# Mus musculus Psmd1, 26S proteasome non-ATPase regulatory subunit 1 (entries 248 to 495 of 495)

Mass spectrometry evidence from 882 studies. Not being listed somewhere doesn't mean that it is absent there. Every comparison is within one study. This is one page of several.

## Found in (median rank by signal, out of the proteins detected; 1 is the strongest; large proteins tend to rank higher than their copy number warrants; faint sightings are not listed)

synovial fluid	#610 of 2000 (1 study)
GT1-7 cells	#850 of 3700 (1 study)
blood myeloid cells	#1100 of 6000 (1 study)
calvaria	#950 of 4600 (1 study)
macrophages	#1000 of 5500 (2 studies, 800 to 1300)
2-cell embryo	#610 of 1800 (2 studies, 520 to 700)
peritoneal exudate cells	#980 of 4700 (1 study)
pelvis	#1100 of 6100 (1 study)
Paneth cells (Mus musculus with Salmonella enterica)	#960 of 4600 (1 study)
intestine	#1100 of 6000 (4 studies, 600 to 2100)
primary hepatocytes	#1000 of 4900 (2 studies)
skin	#740 of 2600 (4 studies, 580 to 930)
flexor digitorum brevis muscle	#590 of 1700 (1 study)
soleus muscle	#970 of 4500 (6 studies, 400 to 1400)
1-cell embryo	#650 of 2000 (2 studies, 560 to 740)
lung	#1000 of 5000 (21 studies, middle half 470 to 1300)
brown adipose tissue	#960 of 4300 (11 studies, middle half 800 to 1100)
large intestine	#1300 of 7300 (1 study)
monocytic MDSCs	#640 of 1900 (1 study)
colon (Mus musculus with Citrobacter rodentium)	#1000 of 4700 (1 study)
retina	#830 of 3000 (16 studies, middle half 540 to 990)
ear dermis	#670 of 2000 (1 study)
immortalized bone marrow-derived macrophages	#1000 of 4400 (5 studies, 290 to 1300)
8-cell embryo	#660 of 1900 (4 studies, 520 to 740)
bone marrow-derived dendritic cells (Mus musculus with Murine coronavirus)	#770 of 2600 (1 study)
extensor digitorum longus muscle	#890 of 3400 (2 studies, 610 to 1200)
gastrocnemius muscle	#860 of 3100 (6 studies, 500 to 950)
cortex	#900 of 3400 (4 studies, 660 to 1200)
back skin dermis	#680 of 1900 (1 study)
bone marrow-derived macrophages (Mus musculus with Mycobacterium avium)	#720 of 2100 (1 study)
γδT17 cells	#1200 of 6100 (1 study)
subcutaneous white adipose tissue	#1200 of 6100 (3 studies, 1200 to 1500)
corpus callosum	#1100 of 5100 (2 studies, 1000 to 1200)
brainstem	#1100 of 5000 (2 studies, 810 to 1400)
hypothalamus	#1100 of 5000 (8 studies, middle half 860 to 1300)
4-cell embryo	#660 of 1700 (4 studies, 540 to 800)
suprachiasmatic nucleus	#620 of 1500 (1 study)
adipose tissue	#1300 of 6500 (1 study)
kidney (Mus musculus with Mouse kidney parvovirus)	#740 of 2100 (1 study)
jejunum	#1100 of 4500 (4 studies, 780 to 1700)
muscle-tendon junction	#960 of 3400 (1 study)
tibialis anterior muscle	#740 of 2000 (3 studies, 500 to 860)
urine	#760 of 2000 (1 study)
epididymal white adipose tissue	#1200 of 4800 (5 studies, 250 to 1400)
splenic CD4+ T cells	#710 of 1700 (1 study)
mammary tumor cells	#910 of 2800 (2 studies, 320 to 1500)
aortic root	#870 of 2400 (1 study)
intestinal epithelial cells	#1500 of 7300 (1 study)
oocytes	#800 of 2000 (7 studies, 220 to 1100)
subcutaneous adipose tissue	#1400 of 6200 (2 studies, 970 to 1800)
3T3-L1 adipocytes	#970 of 3000 (1 study)
kidney tubules	#1400 of 6100 (2 studies, 1300 to 1400)
metaphase II oocytes	#720 of 1600 (1 study)
prostate	#1000 of 3100 (2 studies, 960 to 1000)
LSK hematopoietic stem and progenitor cells	#700 of 1500 (1 study)
brain endothelial cells	#1200 of 4300 (5 studies, 890 to 1400)
inhibitory forebrain neurons	#1100 of 3800 (1 study)
kidney glomerulus	#1700 of 8800 (1 study)
nucleus accumbens	#730 of 1500 (3 studies, 670 to 890)
cone photoreceptors	#630 of 1100 (1 study)
tear fluid	#710 of 1300 (2 studies, 620 to 800)
cecal submucosal edema	#900 of 2100 (1 study)
saliva	#1000 of 2700 (1 study)
blood plasma	#970 of 2400 (1 study)
splenic red pulp macrophages	#1600 of 6400 (1 study)
cerebellum	#1200 of 3600 (11 studies, middle half 820 to 1600)
mast cells	#1700 of 6600 (1 study)
circle of Willis	#1300 of 4000 (1 study)
peritoneal macrophages	#1700 of 6800 (1 study)
visceral adipose tissue	#1600 of 6300 (2 studies, 930 to 2400)
intestinal crypts	#1300 of 3800 (2 studies, 870 to 1700)
aorta	#1300 of 3600 (5 studies, 690 to 1600)
colonic mucus	#830 of 1500 (1 study)
intestinal crypt (Paneth cell-enriched)	#680 of 1000 (1 study)
intestinal smooth muscle	#670 of 960 (1 study)
cochlea	#780 of 1300 (1 study)
dorsal root ganglion macrophages	#940 of 1900 (1 study)
cortical GFP-negative cells	#1400 of 3900 (2 studies, 1300 to 1400)
spinal cord	#1300 of 3300 (5 studies, 800 to 1400)
ventral mesencephalon	#860 of 1500 (1 study)
hematopoietic stem cells	#890 of 1500 (3 studies, 600 to 980)
medial forebrain bundle	#880 of 1500 (1 study)
superior mesenteric artery	#1200 of 2400 (1 study)
kidney cortex	#970 of 1700 (1 study)
glomerulus	#1600 of 4200 (5 studies, 600 to 3800)
small intestine epithelium	#1600 of 4200 (2 studies, 1500 to 1700)
caudate putamen	#930 of 1500 (1 study)
dentate gyrus	#1500 of 3800 (2 studies, 1500 to 1600)
cerebrospinal fluid	#1500 of 2800 (1 study)
liver-recruited macrophages	#1900 of 4600 (1 study)
motor cortex	#1300 of 2100 (1 study)
kidney abscess (Mus musculus with Staphylococcus aureus)	#1300 of 2100 (1 study)
Purkinje cells	#1600 of 2600 (1 study)
cerebral microvessels	#1600 of 2300 (1 study)

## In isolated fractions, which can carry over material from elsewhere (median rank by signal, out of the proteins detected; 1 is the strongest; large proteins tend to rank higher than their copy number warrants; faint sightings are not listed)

macrophages, ribosomes	#37 of 1400 (1 study)
MH-S cells, extracellular vesicles	#130 of 4300 (1 study)
brain endothelial cells, extracellular vesicles	#150 of 4900 (1 study)
primary myoblasts, cytoplasm	#140 of 3800 (1 study)
embryonic stem cells, ribosome pellet	#70 of 730 (1 study)
neocortex, 80S ribosomes	#120 of 2200 (1 study)
embryonic stem cells, cytosol	#160 of 3300 (1 study)
cortical neurons, membranes	#120 of 1900 (1 study)
E0771 LM2 cells, plasma membrane	#160 of 3300 (1 study)
C2C12 cells, nucleus	#220 of 5800 (1 study)
embryonic tissues, ribosomes	#72 of 570 (1 study)
skeletal muscle, cytosol	#120 of 1500 (1 study)
gastrocnemius muscle, soluble fraction	#200 of 4300 (1 study)
embryonic stem cells, ribosome-associated proteins	#86 of 730 (1 study)
liver, post-nuclear supernatant	#200 of 3800 (1 study)
embryonic fibroblasts, cytoplasm	#150 of 2000 (1 study)
cortical neurons, axons	#130 of 1100 (1 study)
heart left ventricle, soluble fraction	#250 of 3800 (1 study)
pancreas, soluble fraction	#260 of 4000 (1 study)
testis, 80S ribosomes	#160 of 1400 (1 study)
embryonic stem cells, nucleus	#290 of 4200 (1 study)
J774 macrophages, light membranes	#250 of 3100 (1 study)
embryonic fibroblasts, membranes	#290 of 3700 (1 study)
forebrain, ribosome-enriched fraction	#110 of 400 (1 study)
astrocytes, culture medium	#320 of 3400 (1 study)
liver, cytoplasm	#460 of 6600 (1 study)
cerebellar neurons, axons	#190 of 1100 (1 study)
tail tendon, soluble fraction	#290 of 2600 (1 study)
small intestinal epithelial cells, cytosol	#400 of 4900 (1 study)
neocortex, polysomes	#260 of 2000 (1 study)
SCLC cells, extracellular vesicles	#290 of 2300 (1 study)
TKE2 cells, extracellular vesicles	#210 of 1200 (1 study)
liver, extracellular vesicles	#230 of 1400 (1 study)
T-cell blasts, exosomes	#380 of 3500 (1 study)
RAW264.7 osteoclast-like cells, extracellular vesicles	#170 of 610 (1 study)
embryonic fibroblasts, chromatin gradient fraction 2	#300 of 1900 (1 study)
cerebral cortex, synaptoneurosomes	#630 of 8600 (1 study)
MC3T3-E1 cells, matrix vesicles	#280 of 1600 (1 study)
bone marrow, cytoplasm	#590 of 7300 (1 study)
cerebral cortex, cytosol	#650 of 8200 (1 study)
intestinal organoids, mitochondria	#410 of 2700 (1 study)
hippocampus, cytosol	#710 of 7800 (1 study)
bone marrow neutrophils, neutrophil extracellular traps	#560 of 4600 (1 study)
C2C12 cells, cytoplasm	#700 of 6900 (1 study)
cortical neuron soma, soma	#670 of 5800 (1 study)
C2C12 myotubes, culture medium	#310 of 1200 (1 study)
brain, synaptoneurosomes	#590 of 4300 (1 study)
mesothelial cells, cytosol	#590 of 4200 (1 study)
hepatic stellate cells, cytosol	#540 of 3100 (1 study)
bone marrow neutrophils, neutrophil extracellular traps (Mus musculus with SFTS virus)	#630 of 4200 (1 study)
retina photoreceptor segments, photoreceptor segments	#540 of 3000 (1 study)
cortical cultures, culture medium (Mus musculus with Human alphaherpesvirus 1)	#520 of 2600 (1 study)
primary hepatocytes, culture medium	#550 of 2900 (1 study)
skeletal muscle, soluble fraction	#580 of 3100 (1 study)
lung, nuclear extract	#910 of 7400 (1 study)
iKras PDAC cells, OOPS organic phase	#550 of 2600 (1 study)
liver, membranes	#640 of 3500 (1 study)
cortical cultures, culture medium	#540 of 2500 (1 study)
pancreatic cancer cells, culture medium	#580 of 2800 (1 study)
retina, membranes	#740 of 4200 (1 study)
brain, membranes	#740 of 4300 (2 studies, 730 to 750)
frontal cortex, synaptosomes	#620 of 3000 (1 study)
early differentiated embryonic stem cells, chromatin	#750 of 4200 (1 study)
cerebral cortex, synaptosomes	#970 of 6400 (2 studies, 490 to 1400)
cortical neuron neurites, neurites	#830 of 4500 (1 study)
9091 pancreatic cancer cells, culture medium	#660 of 2700 (1 study)
8661 pancreatic cancer cells, culture medium	#650 of 2600 (1 study)
stem cells, chromatin	#830 of 4300 (1 study)
heart, membranes	#900 of 4900 (1 study)
cancer-associated fibroblasts, culture medium	#750 of 3400 (1 study)
brown adipose tissue, mitochondria	#860 of 4300 (1 study)
brain, synaptic vesicles	#730 of 3100 (1 study)
lung, insoluble fraction	#580 of 2000 (1 study)
retina outer nuclear layer, outer nuclear layer	#750 of 3200 (1 study)
hippocampus, FACS-sorted mossy fiber synaptosomes	#680 of 2400 (1 study)
liver, nuclear extract	#1100 of 6500 (1 study)
spinal cord, insoluble fraction	#860 of 3800 (1 study)
hippocampus, synaptosomes	#1100 of 6400 (2 studies, 470 to 1800)
gonadal white adipocytes, culture medium	#1200 of 6900 (1 study)
brain, extracellular vesicles	#880 of 3700 (1 study)
T-cell blasts, T-cell immunological synaptosomes	#840 of 3300 (1 study)
lung, extracellular vesicles	#880 of 3600 (1 study)
small intestinal epithelial cells, membranes	#1200 of 6400 (1 study)
epiblast stem cells, chromatin	#1000 of 4000 (1 study)
GT1-7 cells, mitochondria	#970 of 3400 (1 study)
brain microvessels, microvascular fragments	#1600 of 9100 (1 study)
embryonic stem cells, chromatin	#1400 of 5700 (2 studies, 980 to 1800)
inferior colliculus, synaptosome-enriched P2 fraction	#1300 of 4700 (1 study)
kidney, nuclear extract	#1600 of 7200 (1 study)
striatum, synaptosomes	#2000 of 7800 (1 study)
bone marrow, membranes	#2200 of 8500 (1 study)

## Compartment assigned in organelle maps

proteasome	kidney, liver, tibialis anterior muscle, E14TG2a cells
cytosol	RAW264.7 cells

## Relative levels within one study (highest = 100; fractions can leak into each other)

blastocyst 100, morula 49, metaphase II oocytes 29, 2-cell embryo 29, down to 8-cell embryo 25
spleen 100, thymus 62, kidney 8, lung 6
sciatic nerve 100, dorsal root ganglion 86, paw skin 77, dorsal spinal cord 35
fractions of neural stem cells: cytosol 100, whole 53, nucleus 11
fractions of 4T1 cells: 2800 g pellet 100, small extracellular vesicles 67, large extracellular vesicles 60, blebbisomes 59, down to motile vesicles 8

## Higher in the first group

LPS + IL-4 stimulation vs naive [primary B cells from mouse lymph nodes, activated in culture]: 1.6× (n=3)
activated vs naive [primary B cells from mouse lymph nodes]: 1.6× (n=3)
TLR9 ligand added vs none, in wild-type B cells stimulated with anti-IgM and anti-CD40 [splenic CD23+ B cells from mice, purified and stimulated in vitro]: 1.4× (n=4)
TLR9 ligand added vs none, in Rock1 knockout B cells stimulated with anti-IgM and anti-CD40 [splenic CD23+ B cells from mice, purified and stimulated in vitro]: 1.3× (n=4)
anti-IgM (40 h) vs naive [B cells purified from lymph nodes of adult C57BL/6 mice]: 1.5× (n=3)
anti-IgM + anti-CD40 + IL-4 (40 h) vs naive [B cells purified from lymph nodes of adult C57BL/6 mice]: 1.6× (n=3)
blastocyst vs full-grown oocyte [blastocysts from C57BL/6J female x PWK/PhJ male mice, cultured in vitro from 8-cell embryos vs full-grown oocytes of C57BL/6J female mice]: 1.7× (n=2)
medium from Atg7 knockout adipocytes vs medium from wild type adipocytes, both on high-fat diet [medium conditioned for 24 h by gonadal white adipose tissue adipocytes from high-fat-diet-fed mice]: 1.6× (n=4)
IgE, IL-4 and IL-33 vs untreated [cultured primary mouse mast cells]: 1.5× (n=4)
24 h activation with anti-CD3/CD28 vs resting, young mice [naive CD4+ T cells purified from spleens of mice]: 1.6× (n=3)
IFN-γ activation vs resting [phagosomes isolated from RAW264.7 mouse macrophages]: quantified only in IFN-γ (n=3)
activated (CD11a-positive) vs control (CD11a-negative) CD4+ T cells, in P2rx7 knockout mice [flow-sorted splenic CD4+ T cells from Plasmodium chabaudi-infected mice at day 6 of infection]: 1.8× (n=3)

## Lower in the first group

M1 polarisation vs M0, wild-type macrophages [conditioned medium (secretome) of cultured wild-type mouse bone marrow-derived macrophages]: 2.4× (n=4)
day 21 vs day 7 of osteogenic differentiation [matrix vesicles isolated from extracellular matrix of MC3T3-E1 mouse osteoblast cultures]: 2.1× (n=3)
osmotic stress (sucrose 450 mosm/L, 24 h) vs control medium, both mock transfected [mouse embryonic fibroblast (MEF) cells]: 1.5× (n=5)
valinomycin vs vehicle [mouse NIH-3T3 fibroblasts]: 2× (n=3)

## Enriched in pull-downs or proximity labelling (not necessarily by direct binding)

anti-EZH2 pull-down vs IgG control [immunoprecipitates from the cytoplasmic fraction of mouse B16 melanoma cells]: 2.8× (n=3)
Nex-TurboID vs wild type without TurboID [streptavidin pull-downs of biotinylated proteins from brain of adult mice]: 2.1× (n=3)
TurboID-expressing cells vs untransduced cells, both with biotin and PBS [streptavidin pull-downs of biotinylated proteins from BV-2 mouse microglia expressing TurboID alone vs streptavidin pull-downs of biotinylated proteins from untransduced BV-2 mouse microglia]: quantified only in TurboID PBS (n=3)
AMPK-alpha pull-down vs normal IgG pull-down, after sham injury [immunoprecipitates from lysed sciatic dorsal root ganglia of adult mice]: 5.9× (n=2)
AMPK-alpha pull-down vs normal IgG pull-down, after sciatic nerve axotomy [immunoprecipitates from lysed sciatic dorsal root ganglia of adult mice]: 10× (n=2)
Advillin-Cre TurboID vs Cre-negative control, both given biotin water [streptavidin pull-downs from L3-L5 dorsal root ganglia of adult mice fed biotin water]: 5.2× (n=8)
FLAG-Eif4a2 PTC pull-down vs empty FLAG vector [anti-FLAG pull-downs from Eif4a2-knockout mouse embryonic stem cells]: 12× (n=3)
RACK2 pull-down vs beads without RACK2 [pull-downs with avidin beads from mouse liver lysate]: 4.1× (n=2)
anti-Z-AAT immunoprecipitation in PiZ mice vs in wild-type mice [anti-human alpha-1 antitrypsin immunoprecipitates from livers of male C57BL/6J mice]: quantified only in AAT IP PiZ (n=4)
APEX2-CCNF biotinylation with biotin-phenol vs without biotin-phenol [streptavidin pull-downs from mouse N2a cells stably expressing myc-APEX2-CCNF]: quantified only in with biotin-phenol (n=3)
wild-type Cplx4 peptide pull-down vs SNARE-binding-deficient mutant Cplx4 peptide pull-down [Cplx4 peptide affinity purifications from detergent extracts of adult mouse retina]: 2.5× (n=6, technical repeats)
R3 peptide pull-down vs A3 control peptide pull-down [pull-downs with biotinylated peptides from sciatic nerve axoplasm of mice]: quantified only in R3 peptide (n=3)
R4 peptide pull-down vs N4 control peptide pull-down [pull-downs with biotinylated peptides from sciatic nerve axoplasm of mice]: quantified only in R4 peptide (n=3)

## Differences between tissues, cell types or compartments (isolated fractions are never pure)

MoVes vs small EVs [extracellular vesicles from mouse 4T1 breast cancer cells]: 7.8× lower (n=3)
MoVes vs large EVs [extracellular vesicles from mouse 4T1 breast cancer cells]: 9× lower (n=3)
pericentric heterochromatin vs whole nuclei, brain [Mus musculus brain]: quantified only in brain nuclei (n=3)
brain capillary fraction vs whole brain lysate [Mus musculus]: 2.6× lower (n=4)
GFP-positive interneurons vs GFP-negative cells, both from sham mice [Mus musculus]: 1.7× higher (n=6)
cTECs vs mTECs [Mus musculus]: 1.3× higher (n=3)
dorsal spinal cord vs dorsal root ganglia [Mus musculus]: 2.3× lower (n=6)
kidney vs liver, ZT4 [Mus musculus nuclear extract]: 1.6× lower (n=3)
left atrium vs left ventricle [heart tissue of mice]: 1.8× higher (n=3)
liver vs brain [Mus musculus]: 1.5× higher (n=2)
pericentric heterochromatin vs whole nuclei, liver [Mus musculus liver]: 64× lower (n=3)
liver vs brain [Mus musculus]: 1.6× higher (n=2)
lung vs liver [Mus musculus membranes]: 1.9× higher (n=3)
nucleus vs whole cell input [mouse neural stem cells]: 5× lower (n=4)
nucleus vs cytosol [mouse neural stem cells]: 9.4× lower (n=4)
outer nuclear layer vs photoreceptor segments, in control mice [Mus musculus]: 1.6× lower (n=6)
epithelial cell-enriched fraction vs whole jejunum tissue [Mus musculus]: 1.5× lower (n=9)
TIS vs parental cell lysate [Mus musculus T-cell blasts]: 3.1× lower (n=3)
exosomes vs parental cell lysate [Mus musculus T-cell blasts]: 2.7× lower (n=3)

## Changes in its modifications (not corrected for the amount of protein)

S315 phosphorylation (Q3TXS7): 72 h of epiblast-like cell induction vs untreated [mouse embryonic stem cells (E14TG2a) differentiated towards epiblast-like cells]: 4.3× higher (n=4)
S315 phosphorylation (Q3TXS7): p38a deletion (4-hydroxytamoxifen) vs ethanol vehicle [mouse mammary tumour cells with a conditional p38a (Mapk14) allele, SILAC-labelled cultures, phosphopeptide-enriched]: 2.1× higher (n=7)
T273 phosphorylation (Q3TXS7): 4OHT induction of cRAF-ErT2 (2 h) vs non-induced, both with DMSO [Erk1-knockout, Erk2-null mouse embryonic stem cells expressing analogue-sensitive Erk2 Q103A and inducible cRAF-ErT2]: 1.6× higher (n=3)
T273 phosphorylation (Q3TXS7): 1-NM-PP1 vs DMSO pretreatment, both with 4OHT induction [Erk1-knockout, Erk2-null mouse embryonic stem cells expressing analogue-sensitive Erk2 Q103A and inducible cRAF-ErT2]: 1.4× lower (n=3)
T273 phosphorylation (Q3TXS7): pilocarpine-induced status epilepticus vs mock treatment, both 4 h after, diazepam given to both [hippocampus of adult male C57BL/6N mice]: 1.4× higher (n=4)
T273 phosphorylation (Q3TXS7): p38a deletion (4-hydroxytamoxifen) vs ethanol vehicle [mouse mammary tumour cells with a conditional p38a (Mapk14) allele, SILAC-labelled cultures, phosphopeptide-enriched]: 2.2× higher (n=7)
T311 phosphorylation (Q3TXS7): 72 h of epiblast-like cell induction vs untreated [mouse embryonic stem cells (E14TG2a) differentiated towards epiblast-like cells]: 3.8× higher (n=4)
T311 phosphorylation (Q3TXS7): p38a deletion (4-hydroxytamoxifen) vs ethanol vehicle [mouse mammary tumour cells with a conditional p38a (Mapk14) allele, SILAC-labelled cultures, phosphopeptide-enriched]: 3.5× higher (n=7)